**PC 44:1**

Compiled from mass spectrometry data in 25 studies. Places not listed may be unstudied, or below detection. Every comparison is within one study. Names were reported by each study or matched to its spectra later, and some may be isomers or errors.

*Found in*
* sciatic nerve (Mus musculus) | 3 studies
* blood plasma (Mus musculus) | 3 studies
* blood plasma (Homo sapiens) | 2 studies
* kidney (Mus musculus) | 2 studies
* cerebral cortex (Mus musculus) | 2 studies
* liver (Mus musculus) | 2 studies
* basal ganglia (Mus musculus) | 2 studies
* cerebellum (Mus musculus) | 2 studies
* hypothalamus (Mus musculus) | 2 studies
* medulla (Mus musculus) | 2 studies
* midbrain (Mus musculus) | 2 studies
* pons (Mus musculus) | 2 studies
* thalamus (Mus musculus) | 2 studies
* skeletal muscle (Danio rerio) | 1 study
* HEK293 cells (Homo sapiens) | 1 study
* Huh7 cells (Homo sapiens) | 1 study
* Huh-7 Lok cells (Homo sapiens) | 1 study
* BT-549 cells (Homo sapiens) | 1 study
* 22Rv1 cells (Homo sapiens) | 1 study
* HCT116 cells (Homo sapiens) | 1 study
* HEK293T cells (Homo sapiens) | 1 study
* A375 cells (Homo sapiens) | 1 study
* MIA PaCa-2 cells (Homo sapiens) | 1 study
* frontal cortex (Homo sapiens) | 1 study
* blood (Homo sapiens) | 1 study
* foreskin fibroblasts (Homo sapiens with human cytomegalovirus) | 1 study
* foreskin fibroblasts (Homo sapiens with Human betaherpesvirus 5) | 1 study
* umbilical vein endothelial cells (Homo sapiens) | 1 study
* ARPE-19 cells (Homo sapiens) | 1 study
* MRC-5 cells (Homo sapiens) | 1 study
* foreskin fibroblasts (Human betaherpesvirus 5) | 1 study
* umbilical vein endothelial cells (Human betaherpesvirus 5) | 1 study
* ARPE-19 cells (Human betaherpesvirus 5) | 1 study
* MRC-5 cells (Human betaherpesvirus 5) | 1 study
* MRC-9 cells (Human betaherpesvirus 5) | 1 study
* brain (Mus musculus) | 1 study
* ear skin (Mus musculus) | 1 study
* retina (Mus musculus) | 1 study
* dorsal root ganglion (Mus musculus) | 1 study
* epididymal adipose tissue (Mus musculus) | 1 study
* skeletal muscle (Mus musculus) | 1 study
* hippocampus (Mus musculus) | 1 study
* mPDAC1 cells (Mus musculus) | 1 study
* pancreatic cancer cells (Mus musculus) | 1 study

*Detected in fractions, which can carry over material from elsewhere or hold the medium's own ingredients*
* skeletal muscle, mitochondria (Mus musculus) | 1 study

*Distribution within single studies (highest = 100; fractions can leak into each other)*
* Mus musculus: medulla 100, pons 72, thalamus 34, midbrain 29, down to hippocampus 1

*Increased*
* blood plasma of male C57BL/6 mice; high-fat diet vs control diet, at 16 weeks: 7.3× (n=10)
* human foreskin fibroblast (HFF) cells grown to confluence and serum-starved; HCMV infection vs mock infection, 48 h post-infection: 2.6× (n=3)
* human foreskin fibroblast (HFF) cells grown to confluence and serum-starved; HCMV infection vs mock infection, 72 h post-infection: 6.2× (n=3)
* human foreskin fibroblast (HFF) cells grown to confluence and serum-starved; HCMV infection vs mock infection, 96 h post-infection: 5.4× (n=3)
* human foreskin fibroblast (HFF) cells grown to confluence and serum-starved; HCMV infection vs mock infection, 120 h post-infection: 4.2× (n=3)
* human foreskin fibroblasts (HFF), confluent and serum-starved; HCMV infection (72 h) vs mock infection: 19× (n=10)
* human HCT 116 colon carcinoma cells; outer layer of 3D spheroid vs 2D monolayer: 1.6× (n=4)
* KrasG12D; Trp53-null mouse pancreatic ductal adenocarcinoma cells (mPDAC1) cultured in RPMI-1640; lipid-depleted vs lipid-replete serum, in RPMI: 1.8× (n=3)
* KrasG12D; Trp53-null mouse pancreatic ductal adenocarcinoma cells (mPDAC1) cultured in TIFM; lipid-depleted vs lipid-replete serum, in TIFM: 6.3× (n=3)
* KrasG12D; Trp53-null mouse pancreatic ductal adenocarcinoma cells (mPDAC1) cultured in TIFM supplemented with 1.149 mM arginine; lipid-depleted vs lipid-replete serum, in TIFM + arginine: 5.1× (n=3)

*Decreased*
* cerebral cortex of male C57BL/6J mice; aged (112 weeks) vs young (8 weeks): 3.2× (n=5)
* mouse pancreatic ductal adenocarcinoma mPDAC1 cells cultured in RPMI; alpha-eleostearic acid (50 uM, 24 h) vs vehicle, in RPMI: 2.3× (n=3)
* mouse pancreatic ductal adenocarcinoma mPDAC1 cells cultured in TIFM supplemented with arginine (1.149 mM); alpha-eleostearic acid (50 uM, 24 h) vs vehicle, in TIFM plus arginine: 1.8× (n=3)
* mouse mPDAC1 pancreatic cancer cells cultured in TIFM (tumor interstitial fluid medium); tung oil-BSA vs fatty acid-free BSA, cells in TIFM: 3.6× (n=3)
* KrasG12D; Trp53-null mouse pancreatic ductal adenocarcinoma cells (mPDAC1) cultured in TIFM supplemented with 1.149 mM arginine vs KrasG12D; Trp53-null mouse pancreatic ductal adenocarcinoma cells (mPDAC1) cultured in TIFM; arginine supplementation (1.149 mM) vs none, in TIFM with lipid-replete serum: 2.8× (n=3)

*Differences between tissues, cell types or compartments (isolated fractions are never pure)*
* brain regions of 92-week-old wild-type C57BL/6N mice; cerebellum vs cerebral cortex: 6.7× higher (n=16)